== Cer 18:1;O2/24:1 ==

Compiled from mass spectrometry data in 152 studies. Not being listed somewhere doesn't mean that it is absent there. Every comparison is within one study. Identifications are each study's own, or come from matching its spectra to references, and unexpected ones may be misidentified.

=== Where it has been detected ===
  blood plasma (Homo sapiens): 19 studies
  liver (Mus musculus): 18 studies
  blood plasma (Mus musculus): 10 studies
  blood serum (Homo sapiens): 6 studies
  feces (Homo sapiens): 5 studies
  blood serum (Mus musculus): 4 studies
  A549 cells (Homo sapiens): 3 studies
  heart (Mus musculus): 3 studies
  brain (Mus musculus): 3 studies
  blood plasma (Rattus norvegicus): 3 studies
  HEK293 cells (Homo sapiens): 2 studies
  Huh7 cells (Homo sapiens): 2 studies
  Th17 cells (Homo sapiens): 2 studies
  left ventricle (Homo sapiens): 2 studies
  MIA PaCa-2 cells (Homo sapiens): 2 studies
  iPSC-derived microglia (Homo sapiens): 2 studies
  brown adipose tissue (Mus musculus): 2 studies
  ear skin (Mus musculus): 2 studies
  skeletal muscle (Mus musculus): 2 studies
  white adipose tissue (Mus musculus): 2 studies
  spinal cord (Mus musculus): 2 studies
  cecal contents (Mus musculus): 2 studies
  bone marrow-derived macrophages (Mus musculus): 2 studies
  basal ganglia (Mus musculus): 2 studies
  cerebellum (Mus musculus): 2 studies
  hippocampus (Mus musculus): 2 studies
  hypothalamus (Mus musculus): 2 studies
  medulla (Mus musculus): 2 studies
  midbrain (Mus musculus): 2 studies
  olfactory bulb (Mus musculus): 2 studies
  pons (Mus musculus): 2 studies
  thalamus (Mus musculus): 2 studies
  liver tumor (Mus musculus): 2 studies
  cerebral cortex (Mus musculus): 2 studies
  lung (Mus musculus): 2 studies
  cerebrum (Mus musculus): 2 studies
  right ventricle (Ovis aries): 2 studies
  liver (Rattus norvegicus): 2 studies
  feces (microbial community with Homo sapiens): 2 studies
  blood serum (Bos taurus): 1 study
  blood plasma (Canis lupus familiaris): 1 study
  17CM98 cells (Canis lupus familiaris): 1 study
  Abram cells (Canis lupus familiaris): 1 study
  Angus cells (Canis lupus familiaris): 1 study
  Bliley cells (Canis lupus familiaris): 1 study
  C2 cells (Canis lupus familiaris): 1 study
  CML10C2 cells (Canis lupus familiaris): 1 study
  CML6M cells (Canis lupus familiaris): 1 study
  CMT12 cells (Canis lupus familiaris): 1 study
  CMT27 cells (Canis lupus familiaris): 1 study
  CTAC cells (Canis lupus familiaris): 1 study
  Cindy-HSA cells (Canis lupus familiaris): 1 study
  D17 cells (Canis lupus familiaris): 1 study
  DH82 cells (Canis lupus familiaris): 1 study
  Den-HSA cells (Canis lupus familiaris): 1 study
  Gracie cells (Canis lupus familiaris): 1 study
  HMPOS cells (Canis lupus familiaris): 1 study
  Jones cells (Canis lupus familiaris): 1 study
  Kinsey cells (Canis lupus familiaris): 1 study
  McKinley cells (Canis lupus familiaris): 1 study
  Moresco cells (Canis lupus familiaris): 1 study
  Nike cells (Canis lupus familiaris): 1 study
  OS24 cells (Canis lupus familiaris): 1 study
  OSA8 cells (Canis lupus familiaris): 1 study
  PARKS cells (Canis lupus familiaris): 1 study
  SB cells (Canis lupus familiaris): 1 study
  STSA-1 cells (Canis lupus familiaris): 1 study
  Tyler1 cells (Canis lupus familiaris): 1 study
  Tyler2 cells (Canis lupus familiaris): 1 study
  Yamane cells (Canis lupus familiaris): 1 study
  skeletal muscle (Danio rerio): 1 study
  whole body (Haemonchus contortus): 1 study
  dried blood spots (Homo sapiens): 1 study
  Huh-7 Lok cells (Homo sapiens): 1 study
  pancreatic cyst fluid (Homo sapiens): 1 study
  liver (Homo sapiens): 1 study
  urine (Homo sapiens): 1 study
  skeletal muscle (Homo sapiens): 1 study
  dermal fibroblasts (Homo sapiens): 1 study
  CD4+ T cells (Homo sapiens): 1 study
  breast milk (Homo sapiens): 1 study
  subcutaneous adipose tissue (Homo sapiens): 1 study
  visceral adipose tissue (Homo sapiens): 1 study
  cerebrospinal fluid (Homo sapiens): 1 study
  melanoma xenograft tumor (Homo sapiens with Mus musculus): 1 study
  esophagus (Homo sapiens): 1 study
  Jurkat cells (Homo sapiens): 1 study
  activated T cell blasts (Homo sapiens): 1 study
  bone (Homo sapiens): 1 study
  brain organoids (Homo sapiens): 1 study
  thyroid (Homo sapiens): 1 study
  A375 cells (Homo sapiens): 1 study
  A549 cells (Homo sapiens with Rickettsia parkeri): 1 study
  hippocampus (Homo sapiens): 1 study
  umbilical cord blood plasma (Homo sapiens): 1 study
  HCT116 spheroids (Homo sapiens): 1 study
  HT-29 spheroids (Homo sapiens): 1 study
  aortic valve (Homo sapiens): 1 study
  U2OS cells (Homo sapiens): 1 study
  MCF-7 cells (Homo sapiens): 1 study
  T-47D cells (Homo sapiens): 1 study
  T3M4 cells (Homo sapiens): 1 study
  PANC-1 cells (Homo sapiens): 1 study
  blood (Homo sapiens): 1 study
  temporal cortex (Brodmann area 38) (Homo sapiens): 1 study
  Hep3B cells (Homo sapiens): 1 study
  RCC4 cells (Homo sapiens): 1 study
  dorsolateral prefrontal cortex (Homo sapiens): 1 study
  HT-1080 cells (Homo sapiens): 1 study
  glioblastoma stem cells (Homo sapiens): 1 study
  microglia (Homo sapiens): 1 study
  C2C12 cells (Mus musculus): 1 study
  adrenal gland (Mus musculus): 1 study
  eye (Mus musculus): 1 study
  feces (Mus musculus): 1 study
  small intestine (Mus musculus): 1 study
  testis (Mus musculus): 1 study
  dorsal root ganglion (Mus musculus): 1 study
  sciatic nerve (Mus musculus): 1 study
  cecum (Mus musculus): 1 study
  cecum (Mus musculus with Bacteroides thetaiotaomicron): 1 study
  RAW264.7 cells (Mus musculus): 1 study
  cortical neurons (Mus musculus): 1 study
  blood serum (Mus musculus with Toxoplasma gondii): 1 study
  lung (Mus musculus with Mycobacterium tuberculosis): 1 study
  adipose tissue (Mus musculus): 1 study
  inguinal adipose tissue (Mus musculus): 1 study
  perigonadal adipose tissue (Mus musculus): 1 study
  retina (Mus musculus): 1 study
  choroid/RPE (Mus musculus): 1 study
  paw skin (Mus musculus): 1 study
  bone marrow myeloid cells (Mus musculus): 1 study
  heart ventricle (Mus musculus): 1 study
  mPDAC1 cells (Mus musculus): 1 study
  pancreatic cancer cells (Mus musculus): 1 study
  CD4+ T cells (Mus musculus): 1 study
  portal vein plasma (Mus musculus): 1 study
  microglia (Mus musculus): 1 study
  cortex (Mus musculus): 1 study
  blood serum (Rattus norvegicus): 1 study
  hippocampus (Rattus norvegicus): 1 study
  cortex (Rattus norvegicus): 1 study
  hypothalamus (Rattus norvegicus): 1 study
  gastrocnemius muscle (Rattus norvegicus): 1 study
  skeletal muscle (vastus lateralis) (Rattus norvegicus): 1 study
  heart (Rattus norvegicus): 1 study
  kidney (Rattus norvegicus): 1 study
  adrenal gland (Rattus norvegicus): 1 study
  colon (Rattus norvegicus): 1 study
  spleen (Rattus norvegicus): 1 study
  ovary (Rattus norvegicus): 1 study
  lung (Rattus norvegicus): 1 study
  small intestine (Rattus norvegicus): 1 study
  brown adipose tissue (Rattus norvegicus): 1 study
  white adipose tissue (Rattus norvegicus): 1 study
  vena cava (Rattus norvegicus): 1 study
  cultured cells (Trypanosoma brucei brucei): 1 study
  optic chiasm (Xenopus laevis): 1 study
  optic tectum (Xenopus laevis): 1 study

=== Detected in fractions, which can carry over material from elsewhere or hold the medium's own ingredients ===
  corpus luteum, lipid droplets (Bos taurus): 1 study
  skeletal muscle, mitochondria (Homo sapiens): 1 study
  SH-SY5Y cells, endolysosomes (Homo sapiens): 1 study
  U2OS cells, mitochondria (Homo sapiens): 1 study
  U2OS cells, SMA-solubilized mitochondrial membranes (Homo sapiens): 1 study
  spinal cord, myelin (Mus musculus): 1 study
  RAW264.7 cells, dense microsomes (Mus musculus): 1 study
  RAW264.7 cells, mitochondria (Mus musculus): 1 study
  RAW264.7 cells, nucleus (Mus musculus): 1 study
  RAW264.7 cells, plasma membrane (Mus musculus): 1 study
  endothelial cells, extracellular vesicles (Mus musculus): 1 study
  heart, mitochondria (Mus musculus): 1 study
  skeletal muscle, mitochondria (Mus musculus): 1 study
  kidney cortex, mitochondria (Rattus norvegicus): 1 study

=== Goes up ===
  human A549 lung cancer cells with doxycycline-inducible NRF2 shRNA and rescue construct | doxycycline vs no doxycycline, luciferase construct | 1.6× (n=4)
  adipose tissue of wild-caught male Mozambique tilapia from Loskop Dam | pansteatitis vs healthy, in males | 2.7× (n=9)
  tricuspid aortic valve tissue from female patients with fibro-calcific aortic valve disease | fibrotic vs mildly diseased section | 3.4× (n=6)
  tricuspid aortic valve tissue from female patients with fibro-calcific aortic valve disease | calcific vs mildly diseased section | 3.9× (n=6)
  tricuspid aortic valve tissue from male patients with fibro-calcific aortic valve disease | calcific vs mildly diseased section | 1.9× (n=8)
  serum of adult male C57BL/6 mice | high-fat diet vs chow diet, both with plain water | 1.7× (n=11)
  serum of adult male C57BL/6 mice | high-fat diet vs chow diet, both with plain water | 2× (n=11)
  bone marrow-derived macrophages from male C57BL/6J mice | TLR3 ligand (48 h) vs untreated | 2.9× (n=4)
  bone marrow-derived macrophages from male C57BL/6J mice | TLR4 ligand (48 h) vs untreated | 3.3× (n=4)
  bone marrow-derived macrophages from male C57BL/6J mice | TLR7 ligand (48 h) vs untreated | 2× (n=4)
  bone marrow-derived macrophages from male C57BL/6J mice | TLR9 ligand (48 h) vs untreated | 2.2× (n=4); this study has 4 more such comparisons
  bone marrow-derived macrophages differentiated in culture from C57BL/6J mice | TLR3 ligand (24 h) vs untreated | 4.2× (n=4)
  bone marrow-derived macrophages differentiated in culture from C57BL/6J mice | TLR4 ligand (24 h) vs untreated | 2.1× (n=4)
  bone marrow-derived macrophages differentiated in culture from C57BL/6J mice | TLR7 ligand (24 h) vs untreated | 1.7× (n=4)
  bone marrow-derived macrophages differentiated in culture from C57BL/6J mice | TLR3 ligand (48 h) vs untreated | 2.9× (n=4); this study has 3 more such comparisons
  bone marrow-derived macrophages from C57BL/6J mice | TLR2 ligand (48 h) vs untreated, wild type | 1.7× (n=4)
  bone marrow-derived macrophages from C57BL/6J mice | TLR3 ligand (48 h) vs untreated, wild type | 3.3× (n=3)
  bone marrow-derived macrophages from C57BL/6J mice | TLR4 ligand (48 h) vs untreated, wild type | 2.8× (n=4)
  bone marrow-derived macrophages from C57BL/6J mice | TLR3 ligand (48 h) vs untreated | 3× (n=4)
  bone marrow-derived macrophages from C57BL/6J mice | TLR4 ligand (48 h) vs untreated | 2.2× (n=4)
  bone marrow-derived macrophages from C57BL/6J mice | TLR7 ligand (48 h) vs untreated | 2.6× (n=4)
  bone marrow-derived macrophages from C57BL/6J mice | TLR9 ligand (48 h) vs untreated | 1.9× (n=4)
  bone marrow-derived macrophages from C57BL/6J mice | TLR4 ligand (48 h) vs untreated, in MyD88 knockout | 2.5× (n=4)
  bone marrow-derived macrophages from C57BL/6J mice, wild-type | interferon-gamma vs untreated | 1.7× (n=4)
  bone marrow-derived macrophages from C57BL/6J mice, wild-type | TLR3 ligand vs untreated | 3.6× (n=4)
  bone marrow-derived macrophages from C57BL/6J mice, wild-type | TLR4 ligand vs untreated | 3× (n=4)
  bone marrow-derived macrophages from C57BL/6J mice, wild-type | TLR4 ligand plus interferon-gamma vs untreated | 4.9× (n=4)
  bone marrow-derived macrophages from C57BL/6J mice, IFNAR knockout | TLR4 ligand plus interferon-gamma vs untreated, in IFNAR knockout cells | 5.3× (n=4)
  human iPSC-derived brain organoids | PTEN and TP53 knockout vs wild type, both 4 months old | 1.7× (n=5)
  cecal contents of C57BL/6J mice | metronidazole vs placebo, both on high-fat diet | 7.3× (n=4)
  cecal contents of C57BL/6J mice | vancomycin vs placebo, both on high-fat diet | 6.1× (n=4)
  ear skin of mice at 10 weeks of age | Spade vs wild type at 10 weeks | 3.4× (n=3)
  human HCT 116 colon carcinoma cells | outer layer of 3D spheroid vs 2D monolayer | 2.2× (n=4)
  human HCT 116 colorectal cancer spheroids | cerulenin (IC50, 48 h) vs control | 2× (n=5)
  left ventricle heart tissue of mice | infarct region 24 h after ischemia/reperfusion vs sham control | 1.8× (n=6)
  left ventricle heart tissue of mice | infarct region 3 days after ischemia/reperfusion vs sham control | 2.3× (n=6)
  left ventricle heart tissue of mice | border region 3 days after ischemia/reperfusion vs sham control | 2.4× (n=6)
  ventricles of 26-week-old male mice | dilated cardiomyopathy vs non-transgenic, both on standard chow | 1.9× (n=7)
  liver of male C57BL/6 mice at 8 weeks of diet | trans-fat diet vs control diet, 8 weeks | 1.9× (n=6)
  liver of male C57BL/6 mice at 24 weeks of diet | trans-fat diet vs control diet, 24 weeks | 2× (n=6)
  liver of male humanized PPARa mice | PFOA vs vehicle | 1.5× (n=5)
  liver of TgL and TgLC transgenic mice injected with tamoxifen | TgLC (tamoxifen-induced LIF) vs TgL control, both fed | 1.6× (n=8)
  testis of 8-10 week old male C57BL/6J mice | Fads2 knockout vs wild type | 1.5× (n=3)

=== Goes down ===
  human A549 lung cancer cells with doxycycline-inducible NRF2 shRNA and rescue construct | NRF2 Neh4,5 mutant vs luciferase construct, both with doxycycline | 1.7× (n=4)
  human A549 lung cancer cells | 10 µM fumonisin B1 vs vehicle | 2.2× (n=3)
  plasma of 129S1/SvImJ mice from Jackson Laboratory | high-fat diet with placebo vs chow diet | 1.7× (n=4)
  blood plasma of adult male FVB/N mice | swim training (4 weeks) vs non-swimming | 2.1× (n=6)
  plasma of mice bearing A375 human melanoma xenografts | long-chain triglyceride ketogenic diet vs control diet | 1.9× (n=11)
  plasma of mice bearing A375 human melanoma xenografts | LCT-MCT ketogenic diet vs control diet | 1.6× (n=10)
  plasma of mice bearing WM3000 human melanoma xenografts | long-chain triglyceride ketogenic diet vs control diet | 2.4× (n=12)
  plasma of mice bearing WM3000 human melanoma xenografts | LCT-MCT ketogenic diet vs control diet | 2.3× (n=12); this study has 2 more such comparisons
  blood plasma of B16F10 melanoma-bearing C57BL/6 mice | SCD inhibitor CAY10566 vs vehicle, both on low oleic acid diet | 2.9× (n=6)
  blood plasma of rats fed a high-fat diet vs blood plasma of rats fed a low-fat control diet | high-fat diet vs low-fat control diet, before meal | 2.1× (n=10)
  blood plasma of rats fed a high-fat diet vs blood plasma of rats fed a low-fat control diet | high-fat diet vs low-fat control diet, after meal | 2.3× (n=10)
  plasma of Ldlr-/- mice fed a 60% high-fat diet for 16 weeks | myriocin vs no myriocin, both on cis-unsaturated high-fat diet | 4.5× (n=5)
  plasma of Ldlr-/- mice fed a 60% high-fat diet for 16 weeks | myriocin vs no myriocin, both on trans-unsaturated high-fat diet | 6.7× (n=5)
  blood plasma of Ldlr-/- mice fed a high-fat diet | myriocin vs no myriocin, both on cis unsaturated fat high-fat diet | 2.1× (n=9)
  blood plasma of Ldlr-/- mice fed a high-fat diet | myriocin vs no myriocin, both on trans unsaturated fat high-fat diet | 2.5× (n=10)
  blood plasma of 26-week-old female mice | alkylglycerol diet vs standard chow, in dilated cardiomyopathy | 1.8× (n=7)
  blood plasma of 26-week-old female mice | alkylglycerol diet vs standard chow, in non-transgenic mice | 2× (n=11)
  blood plasma of 26-week-old male mice | alkylglycerol diet vs standard chow, in dilated cardiomyopathy | 3× (n=8)
  bone marrow-derived macrophages from male C57BL/6J mice | acetylated LDL preload vs untreated | 1.7× (n=4)
  bone marrow-derived macrophages from mice | LPS plus IFNγ vs untreated | 2× (n=4)
  cecal contents of 129S1/SvImJ mice | high-fat diet (placebo water) vs chow diet | 28× (n=4)
  cecal contents of 129S6/SvEvTac mice | high-fat diet (placebo water) vs chow diet | 54× (n=4)
  cecal contents of C57BL/6J mice | high-fat diet (placebo water) vs chow diet | 8.4× (n=3)
  stool of healthy adult volunteers | vegan diet vs omnivore diet | 2.2× (n=8)
  feces of infants and young children | age 24 months vs birth | 4.5× (n=40)
  human RKI1 patient-derived glioblastoma stem cells | CMPD1 (25 µM, 14 days) persister cells vs untreated parent cells | 7.3× (n=3)
  liver of adult male C57BL/6JRcc mice | high-fat diet vs control diet after lactation, control diet from mother and during lactation | 2.1× (n=3)
  liver of adult male C57BL/6 mice | daytime feeding vs night feeding, collected at ZT23 | 3.6× (n=3)
  paw skin of adult male C57BL/6J mice | myriocin vs vehicle, both on serine/glycine-free high fat diet | 1.8× (n=11)

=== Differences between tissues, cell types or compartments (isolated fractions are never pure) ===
  Mus musculus | brown vs white adipose tissue | 1.8× higher (n=5)
  left ventricle heart tissue of mice | infarct vs remote region 3 days after ischemia/reperfusion | 1.8× higher (n=6)